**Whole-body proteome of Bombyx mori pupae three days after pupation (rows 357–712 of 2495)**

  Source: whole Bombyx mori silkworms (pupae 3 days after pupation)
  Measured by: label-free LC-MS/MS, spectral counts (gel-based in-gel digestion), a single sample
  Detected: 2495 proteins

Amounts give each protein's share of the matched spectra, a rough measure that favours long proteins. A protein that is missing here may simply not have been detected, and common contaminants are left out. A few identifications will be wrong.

692506 (Neprilysin-2): 0.062%; 100101216 (RNA helicase): 0.062%; 100169705 (Carboxylic ester hydrolase): 0.062%; 101737010 (Aminopeptidase N-11): 0.062%; 100144548 (TIN-ag-RP): 0.062%; MF-CPA (Molting fluid carboxypeptidase A): 0.062%; 732990 (V-type proton ATPase subunit E): 0.059%; A0A8R2APN1 (procollagen-lysine 5-dioxygenase): 0.059%; 733113 (6-phosphogluconate dehydrogenase, decarboxylating): 0.059%; Q9NL89 (Beta-1,3-glucan-binding protein): 0.059%; A0A8R2R716 (protein-glutamine gamma-glutamyltransferase): 0.059%; A0A8R2ALF6 (Farnesoic acid O-methyl transferase domain-containing protein): 0.059%; 692907 (Stathmin): 0.059%; A0A8R2ALD0 (RNA helicase): 0.059%; BmFucA (Putative alpha-L-fucosidase): 0.059%; 778468 (Heat shock protein 1): 0.059%; 732871 (Obg-like ATPase 1): 0.059%; A0A8R2R3R1 (Cystathionine beta-synthase): 0.059%; 101743384 (serine--tRNA ligase): 0.059%.
A0A8R2R8E3 (Small ribosomal subunit protein uS13): 0.059%; A0A8R1WLQ0 (Adenylosuccinate lyase): 0.059%; LpR3 (Lipophorin receptor): 0.059%; A0A8R1WHG7 (Poly [ADP-ribose] polymerase): 0.059%; RpL23A (Ribosomal protein L23A): 0.059%; 101741674 (GMCbeta2): 0.059%; A0A8R2AJI1 (Carboxylic ester hydrolase): 0.059%; time (Superoxide dismutase): 0.059%; RpS10 (Ribosomal protein S10): 0.059%; A0A8R1WG51 (NADP-dependent oxidoreductase domain-containing protein): 0.059%; 101746394 (Glucose-6-phosphate 1-dehydrogenase): 0.059%; A0A8R2LUF1 (ATP-dependent 6-phosphofructokinase): 0.059%; RpS9 (Small ribosomal subunit protein uS4): 0.057%; P48816 (Lysozyme): 0.057%; P32358 (Trehalase): 0.057%; l(b002) (Pyruvate dehydrogenase E1 component subunit alpha): 0.057%; 692988 (Aldehyde dehydrogenase domain-containing protein): 0.057%; 14-3-3zeta (14-3-3 protein zeta): 0.057%; A0A8R1WPI0 (threonine--tRNA ligase): 0.057%.
A0A8R1WLS5 (Transmembrane protein 214): 0.057%; Tpi (Triosephosphate isomerase): 0.057%; A0A8R2APC6 (Strictosidine synthase conserved region domain-containing protein): 0.057%; A0A8R1WMT8 (CRAL-TRIO domain-containing protein): 0.057%; A0A8R2R375 (acetyl-CoA C-acyltransferase): 0.057%; Bmcce-7 (Carboxylic ester hydrolase): 0.057%; A0A8R2HRM1 (Medium-chain specific acyl-CoA dehydrogenase, mitochondrial): 0.057%; A0A8R1WGR6 (Sphingomyelin phosphodiesterase): 0.057%; 101740694 (Aldehyde dehydrogenase domain-containing protein): 0.057%; 101738069 (Alpha-carbonic anhydrase domain-containing protein): 0.057%; SCPx (Sterol carrier protein 2): 0.057%; SPH1 (Phenoloxidase-activating factor 2): 0.057%; A0A8R1WLU6 (RNA helicase): 0.057%; BmMRS (Methionine--tRNA ligase, cytoplasmic): 0.057%; A0A8R2M013 (Reticulon-like protein): 0.057%; Q2F5T4 (ATP synthase subunit b): 0.057%; A0A8R2HLR6 (long-chain-fatty-acid--CoA ligase): 0.057%; 692734 (Troponin I): 0.055%; 101736750 (Aminopeptidase): 0.055%.
A0A8R1WM82 (Hemolin): 0.055%; A0A8R2AJ17 (Transferrin-like domain-containing protein): 0.055%; A0A8R1WEF7 (Gelsolin-like domain-containing protein): 0.055%; 692424 (Small ribosomal subunit protein uS2): 0.055%; A0A8R2C7K6 (Peptidase M14 domain-containing protein): 0.055%; A0A8R2QY71 (Beta-glucuronidase): 0.055%; A0A8R2M4G3 (Isocitrate dehydrogenase): 0.055%; A0A8R1WMT9 (Uncharacterized protein): 0.055%; A0A8R1WMM3 (aldehyde dehydrogenase (NAD(+))): 0.055%; 733095 (S-(hydroxymethyl)glutathione dehydrogenase): 0.055%; 692819 (Glutathione S-transferase omega 1): 0.055%; 101740973 (Carboxypeptidase): 0.055%; 692987 (Prohibitin): 0.055%; 733114 (Oligomycin sensitivity conferral protein): 0.055%; A0A8R2C754 (Large ribosomal subunit protein eL6): 0.055%; GlyRS (Glycine--tRNA ligase): 0.055%; A0A8R2AS55 (Malate dehydrogenase): 0.055%; A0A8R1WEC6 (Neurochondrin-like protein): 0.055%; A0A8R2AW52 (Sorting nexin): 0.055%.
A0A8R2LXX0 (V-type proton ATPase subunit a): 0.055%; 693113 (26S proteasome non-ATPase regulatory subunit 13): 0.055%; A0A8R2R8M9 (Enolase-phosphatase E1): 0.055%; 693108 (Prohibitin): 0.055%; A0A8R1WHT1 (Cysteine--tRNA ligase, cytoplasmic): 0.055%; A0A8R2ARX0 (Dystroglycan 1): 0.053%; 101740100 (Rab proteins geranylgeranyltransferase component A): 0.053%; 101735683 (Calponin-homology (CH) domain-containing protein): 0.053%; RpS13 (Small ribosomal subunit protein uS15): 0.053%; A0A8R2RA17 (Sulfhydryl oxidase): 0.053%; A0A8R2M204 (Succinate--CoA ligase): 0.053%; A0A8R2LXC6 (PPM-type phosphatase domain-containing protein): 0.053%; 778459 (Annexin): 0.053%; CDA1 (Chitin deacetylase 1): 0.053%; 733022 (Phosphate carrier protein, mitochondrial): 0.053%; RpS2 (Small ribosomal subunit protein uS5): 0.053%; A0A8R2GBU8 (Cytosolic beta-glucosidase): 0.053%; A0A8R2R9Y5 (Adenylosuccinate synthetase): 0.053%; 100526775 (Phosphotriesterase-related protein): 0.053%.
VPS4 (Vacuolar protein sorting-associated protein 4): 0.053%; A0A8R1WI97 (beta-mannosidase): 0.053%; 100862833 (ATP-binding cassette sub-family B member 6): 0.053%; A0A8R2M1A6 (dynamin GTPase): 0.053%; 119628327 (30K protein 14): 0.053%; A0A8R2ANX3 (RRM domain-containing protein): 0.053%; A0A8R2CAE7 (Protein transport protein SEC23): 0.053%; A0A8R1WGU3 (Uncharacterized protein): 0.053%; HOP (Stress-induced-phosphoprotein 1): 0.053%; RpL35A (Large ribosomal subunit protein eL33): 0.053%; brP2095 (Juvenile hormone binding protein): 0.053%; 101742289 (rRNA 2'-O-methyltransferase fibrillarin): 0.053%; RpL13 (60S ribosomal protein L13): 0.053%; A0A8R2AP21 (NADH-ubiquinone oxidoreductase 75 kDa subunit, mitochondrial): 0.053%; 101740023 (Lambda-crystallin-like protein): 0.053%; 692675 (Aromatic-L-amino-acid decarboxylase): 0.05%; A0A8R2DM62 (C-CAP/cofactor C-like domain-containing protein): 0.05%; 692999 (Yellow-d): 0.05%; A0A8R2M1Z7 (UBR-type domain-containing protein): 0.05%.
BmorCPR98 (Putative cuticle protein): 0.05%; 692644 (Serpin-4A): 0.05%; A0A8R1WL37 (Amidophosphoribosyltransferase): 0.05%; A0A8R2M6T1 (Calpain-A-like): 0.05%; 732953 (Peptidase M1 leukotriene A4 hydrolase/aminopeptidase C-terminal domain-containing protein): 0.05%; 733010 (Gasp): 0.05%; A0A8R2M102 (leucine--tRNA ligase): 0.05%; catL-like (Cathepsin L like protein): 0.05%; A0A8R2C7A0 (Tubulin beta chain): 0.05%; A0A8R2M3U3 (Cytosol aminopeptidase domain-containing protein): 0.05%; RpL7A (60S ribosomal protein L7a): 0.05%; A0A8R2AHG8 (Asparagine--tRNA ligase, cytoplasmic): 0.05%; A0A8R2LXZ4 (Nuclear pore complex protein Nup154): 0.05%; 101740108 (EndoU domain-containing protein): 0.05%; 732960 (Zinc-containing alcohol dehydrogenase): 0.05%; fmxg11J9 (Odorant binding protein): 0.05%; A0A8R2AJN6 (S-formylglutathione hydrolase): 0.05%; A0A8R1WIU0 (Glucose-methanol-choline oxidoreductase N-terminal domain-containing protein): 0.05%; 692864 (Carboxylesterase): 0.05%.
101739926 (Chitin-binding type-2 domain-containing protein): 0.05%; A0A8R1WL23 (SUMO-activating enzyme subunit): 0.05%; A0A8R2GAW3 (RRM domain-containing protein): 0.05%; 100144572 (Carboxylic ester hydrolase): 0.05%; 101744099 (PseI/NeuA/B-like domain-containing protein): 0.05%; 692806 (Eukaryotic peptide chain release factor GTP-binding subunit): 0.05%; 692795 (T-complex protein 1 subunit delta): 0.05%; A0A8R1WJH7 (Lipase domain-containing protein): 0.05%; 732958 (Secreted protein acidic and rich in cysteine): 0.05%; A0A8R2M9W8 (ZU5 domain-containing protein): 0.05%; an0128 (Juvenile hormone binding protein): 0.05%; A0A8R2ALG5 (Spondin-1): 0.05%; RpL7 (Large ribosomal subunit protein uL30): 0.05%; RpS4 (Small ribosomal subunit protein eS4): 0.05%; 101747041 (Luciferin 4-monooxygenase): 0.05%; 101744752 (Uncharacterized protein): 0.05%; A0A8R2MBY7 (Protein transport protein Sec31A): 0.05%; A0A8R1WPD3 (Methanethiol oxidase): 0.05%; 692619 (Uncharacterized protein): 0.048%.
692811 (Electron transfer flavoprotein subunit beta): 0.048%; 732906 (Transgelin): 0.048%; RpS5 (Ribosomal protein S5): 0.048%; A0A8R2ANK0 (Exportin-2): 0.048%; Q9BLI9 (Cathepsin B): 0.048%; 692888 (Lysosomal thiol reductase IP30): 0.048%; A0A8R2LWN9 (Myosin heavy chain 95F): 0.048%; A0A8R1WNM9 (Probable methylmalonate-semialdehyde/malonate-semialdehyde dehydrogenase [acylating], mitochondrial): 0.048%; A0A8R2AMV0 (Glutathione synthetase): 0.048%; 101741645 (Tubulin polymerization-promoting protein homolog): 0.048%; A0A8R2AR20 (Ubiquitin carboxyl-terminal hydrolase): 0.048%; A0A8R2AIX7 (Presequence protease, mitochondrial): 0.048%; A0A8R2DMH6 (Glucose-methanol-choline oxidoreductase N-terminal domain-containing protein): 0.048%; A0A8R2R832 (RCC1-like domain-containing protein): 0.048%; A0A8R2R8H8 (NAD(P)-binding domain-containing protein): 0.048%; RpL8 (Large ribosomal subunit protein uL2): 0.048%; A0A8R1WHW2 (GMP synthase (glutamine-hydrolyzing)): 0.048%; 101746802 (Aldo-keto reductase): 0.048%; A0A8R1WHP0 (Metal transporter CNNM4): 0.048%.
A0A8R2DND5 (long-chain-fatty-acid--CoA ligase): 0.048%; BmorCPH3 (Putative cuticle protein): 0.048%; 732915 (Fructose-1,6-bisphosphatase isozyme 2): 0.048%; A0A8R2AN42 (Acetyl-CoA hydrolase): 0.048%; 692544 (Uncharacterized protein): 0.048%; A0A8R2DNZ3 (DE-cadherin): 0.048%; 100379187 (Coatomer subunit beta'): 0.048%; A0A8R2LWB6 (Ig-like domain-containing protein): 0.048%; A0A8R2R1W2 (L-type lectin-like domain-containing protein): 0.048%; A0A8R2ANA7 (Isoleucine--tRNA ligase, cytoplasmic): 0.048%; A0A8R2AHP3 (NADP-dependent oxidoreductase domain-containing protein): 0.048%; A0A8R2LUX5 (Electron transfer flavoprotein subunit alpha): 0.048%; 692892 (Nucleosome assembly protein): 0.048%; NPC2a (Niemann-Pick disease type-C2 like protein): 0.046%; A0A8R2ALZ3 (Calcium-transporting ATPase): 0.046%; Q6T9Z7 (Fibroinase): 0.046%; RpL10A (Large ribosomal subunit protein uL1): 0.046%; Tctp (Translationally-controlled tumor protein homolog): 0.046%; A0A8R2M7U5 (Protein transport protein Sec24C): 0.046%.
A0A8R2LVL2 (Agenet-like domain-containing protein): 0.046%; S15 (40S ribosomal protein S15): 0.046%; Hsp19.9 (Heat shock protein hsp 19.9): 0.046%; 692750 (RRM domain-containing protein): 0.046%; A0A8R2M3T5 (DUF4781 domain-containing protein): 0.046%; 692790 (30K protein 13): 0.046%; A0A8R1WIK7 (La protein homolog): 0.046%; A0A8R2R6R7 (N-acetylneuraminate lyase): 0.046%; 101739513 (AP-2 complex subunit alpha): 0.046%; RpL18A (60S ribosomal protein L18a): 0.046%; 101737255 (Eukaryotic translation initiation factor 3 subunit M): 0.046%; RpL9 (Large ribosomal subunit protein uL6): 0.046%; A0A8R2HTL0 (Uncharacterized protein): 0.046%; RpL19 (Ribosomal protein L19): 0.046%; A0A8R1WHT7 (Calnexin): 0.046%; A0A8R2QZG2 (Ommochrome-binding protein-like): 0.046%; A0A8R1WKP8 (Phospholipase A-2-activating protein): 0.046%; H9B420 (Yellow-c): 0.046%; A0A8R2DK12 (Protein DEK): 0.046%.
A0A8R2AIC6 (N-acetylglucosamine-6-phosphate deacetylase): 0.046%; Hibadh (3-hydroxyisobutyrate dehydrogenase): 0.046%; BmMCSC (Calcium-binding mitochondrial carrier protein): 0.046%; Siwi (Piwi-like protein Siwi): 0.046%; A0A8R1WKB3 (PDZ domain-containing protein): 0.046%; 101739881 (Succinate--CoA ligase): 0.046%; A0A8R1WL22 (protein disulfide-isomerase): 0.046%; A0A8R2LZM7 (RNA helicase): 0.046%; 101742073 (Nuclear pore protein): 0.046%; DRK (DRK): 0.046%; A0A8R2M539 (Tyrosine--tRNA ligase): 0.046%; 101742526 (Dihydropteridine reductase): 0.046%; A0A8R2AST6 (MSP domain-containing protein): 0.046%; A0A8R2ARU8 (Winged helix-turn-helix domain-containing protein): 0.043%; A0A8R2AQ50 (Uncharacterized protein): 0.043%; 733015 (Mitochondrial aldehyde dehydrogenase): 0.043%; A0A8R2ANZ7 (phosphoglucomutase (alpha-D-glucose-1,6-bisphosphate-dependent)): 0.043%; SRP68 (Signal recognition particle subunit SRP68): 0.043%; A0A8R2AL95 (dihydropyrimidinase): 0.043%.
A0A8R1WLT1 (TGF-beta family profile domain-containing protein): 0.043%; 693016 (p50 protein): 0.043%; 101740883 (Lysine--tRNA ligase): 0.043%; 101740224 (Cytochrome b5-related protein): 0.043%; A0A8R2C5U1 (UTP--glucose-1-phosphate uridylyltransferase): 0.043%; 101745703 (Uncharacterized protein): 0.043%; RpL17 (Large ribosomal subunit protein uL22): 0.043%; A0A8R1WG92 (Glyoxylate reductase/hydroxypyruvate reductase): 0.043%; CYP9G3 (unspecific monooxygenase): 0.043%; A0A8R2AGA2 (6-phosphofructo-2-kinase domain-containing protein): 0.043%; A0A8R2R210 (Probable glutamine--tRNA ligase): 0.043%; Hsp20.8A (Heat shock protein 20.8): 0.043%; A0A8R1WHH6 (DNA/RNA non-specific endonuclease domain-containing protein): 0.043%; A0A8R1WGZ3 (Vacuolar protein sorting-associated protein 35): 0.043%; 3HCD (3-hydroxyacyl-CoA dehydrogenase): 0.043%; 733058 (small monomeric GTPase): 0.043%; 778466 (Prostaglandin reductase 1): 0.043%; P29522 (Elongation factor 1-beta'): 0.043%; 101744117 (Aminopeptidase): 0.043%.
A0A8R2QUN7 (Integrin alpha-PS2): 0.043%; Q5CCL3 (Peptidyl-prolyl cis-trans isomerase): 0.043%; 100141506 (Heat shock protein 25.4): 0.043%; Q7Z1Z7 (Juvenile hormone binding protein): 0.043%; PAH (phenylalanine 4-monooxygenase): 0.043%; eIF3-S9 (Eukaryotic translation initiation factor 3 subunit B): 0.043%; 692963 (Ribose-phosphate pyrophosphokinase 2): 0.043%; A0A8R2M2D5 (Uncharacterized protein): 0.043%; A0A8R1WIP0 (Peptidase S1 domain-containing protein): 0.043%; A0A8R2DPG3 (Microvitellogenin-like): 0.043%; A0A8R2R577 (Vitellogenin domain-containing protein): 0.043%; A0A8R2M300 (Fascin): 0.043%; 778509 (Thioredoxin): 0.041%; A0A8R2APH0 (RRM domain-containing protein): 0.041%; 692985 (V-type proton ATPase subunit G): 0.041%; A0A8R2R2V3 (Nuclear pore membrane glycoprotein 210): 0.041%; 732965 (ATP synthase subunit gamma): 0.041%; A0A8R2R4M6 (Nucleolar protein 56): 0.041%; Q2VG86 (CLIP domain-containing serine protease HP8): 0.041%.
A0A8R2M3E1 (Aspartate--tRNA ligase, cytoplasmic): 0.041%; A0A8R2AJR0 (Uncharacterized protein): 0.041%; A0A8R1WJE0 (Ketoreductase domain-containing protein): 0.041%; A0A8R2R054 (Chromo domain-containing protein): 0.041%; A0A8R2AQC3 (Phosphotransferase): 0.041%; 101737239 (T-complex protein 11-like protein 1): 0.041%; 101736745 (C-type lectin domain-containing protein): 0.041%; 732922 (Proteasome subunit alpha type): 0.041%; RpS11-1 (Small ribosomal subunit protein uS17): 0.041%; A0A8R2APZ9 (Single domain-containing protein): 0.041%; JHEH (Juvenile hormone epoxide hydrolase): 0.041%; P82205 (Superoxide dismutase [Cu-Zn]): 0.041%; copg1 (Coatomer subunit gamma): 0.041%; A0A8R2GE06 (Mitochondrial-processing peptidase subunit beta): 0.041%; BmPSI (Bombyx homolog of P-element somatic inhibitor): 0.041%; 101741313 (Vasa intronic protein): 0.041%; 101746972 (Host cell factor Kelch-repeats domain-containing protein): 0.041%; 101735890 (small monomeric GTPase): 0.041%; A0A8R2C5S0 (AMP deaminase): 0.041%.
BmFABP2 (Fatty acid binding protein): 0.041%; A0A8R2R390 (Rabankyrin-5): 0.041%; A0A8R1WID7 (Cuticlin-1): 0.041%; A0A8R1WN65 (V-type proton ATPase subunit a): 0.041%; 692687 (Innexin): 0.041%; A0A8R2HQM3 (AAA+ ATPase domain-containing protein): 0.041%; 733028 (Thymosin beta): 0.041%; A0A8R2M1R1 (Ig-like domain-containing protein): 0.041%; 100329147 (Adenylate kinase): 0.041%; Cameo1 (Cameo1): 0.041%; A0A8R1WN42 (protein-glutamine gamma-glutamyltransferase): 0.041%; 101747176 (Homogentisate 1,2-dioxygenase): 0.041%; 100313947 (Integrin beta): 0.041%; 692881 (Alpha-galactosidase): 0.041%; Q8T113 (27 kDa glycoprotein): 0.041%; rabB (Rab1 protein): 0.041%; 733026 (SUMO-1 activating enzyme): 0.041%; A0A8R2G9J5 (RRM domain-containing protein): 0.041%; A0A8R1WFH8 (Valine--tRNA ligase): 0.041%.
BmXDH1 (xanthine dehydrogenase): 0.041%; A0A8R2R4B3 (asparaginase): 0.041%; eIF3-S7 (Eukaryotic translation initiation factor 3 subunit D): 0.041%; A0A8R2AK25 (Methenyltetrahydrofolate synthase domain-containing protein): 0.041%; A0A8R2QTC4 (acid phosphatase): 0.041%; acade (Short/branched chain specific acyl-CoA dehydrogenase, mitochondrial): 0.039%; A0A8R2R1K1 (Triokinase/FMN cyclase): 0.039%; A0A8R2R2K8 (NAD(P) transhydrogenase, mitochondrial): 0.039%; A0A8R2DJV7 (Zasp-like motif domain-containing protein): 0.039%; A0A8R2ALT7 (Proteasome subunit beta): 0.039%; A0A8R2MAX9 (Protein Mo25): 0.039%; A0A8R2LVU2 (RRM domain-containing protein): 0.039%; A0A8R2AIB5 (Purple acid phosphatase): 0.039%; HP14 (Hemolymph protein 14): 0.039%; 100272173 (Serpin-7): 0.039%; 733012 (Guanine nucleotide-binding protein G(I)/G(S)/G(T) subunit beta-1): 0.039%; 692777 (Peptidase S1 domain-containing protein): 0.039%; A0A8R2QVW2 (Amine oxidase domain-containing protein): 0.039%; 100101156 (Larval cuticle protein): 0.039%.
A0A8R2HRE7 (Alpha-N-acetylglucosaminidase): 0.039%; A0A8R2HPW5 (Fasciclin-3): 0.039%; 692442 (Guanine nucleotide-binding protein subunit alpha): 0.039%; A0A8R2ASS0 (Ras-like GTP-binding protein Rho1): 0.039%; sps1 (Selenophosphate synthetase): 0.039%; eIF5A (Eukaryotic translation initiation factor 5A): 0.039%; RpL26 (Ribosomal protein L26): 0.039%; 101745878 (Regucalcin): 0.039%; RpL13A (Large ribosomal subunit protein uL13): 0.039%; CSP11 (Chemosensory protein 7): 0.039%; 692970 (GTP-binding nuclear protein): 0.039%; A0A8R2M8C2 (Uncharacterized protein): 0.039%; 101736376 (Juvenile hormone binding protein): 0.039%; Q03383 (Antichymotrypsin-1): 0.039%; 100126870 (cAMP-dependent protein kinase type II regulatory subunit): 0.039%; 101742613 (Uncharacterized protein): 0.039%; A0A8R2LVZ3 (Malic enzyme): 0.039%; A0A8R2DQD0 (ENTH domain-containing protein): 0.039%; APH (Prolyl endopeptidase): 0.039%.
101737109 (carnitine O-palmitoyltransferase): 0.039%; 692812 (Exuperantia): 0.039%; A0A8R2DM83 (Protein ROP): 0.039%; BmorCPR105 (Putative cuticle protein): 0.039%; 733020 (Serine/threonine-protein phosphatase): 0.039%; 693000 (Yellow-fa): 0.039%; 100127121 (Ubiquinol-cytochrome c reductase core protein II): 0.039%; RpS7 (40S ribosomal protein S7): 0.039%; A0A8R2LWH9 (Yellow-b): 0.039%; SP2 (Sex-specific storage-protein 2): 0.039%; Hsp20.1 (Heat shock protein 20.1): 0.039%; A0A8R2ASD8 (Choline/carnitine acyltransferase domain-containing protein): 0.039%; 733057 (Ras-related protein Rab-2A): 0.039%; B9VTR5 (32 kDa apolipoprotein): 0.037%.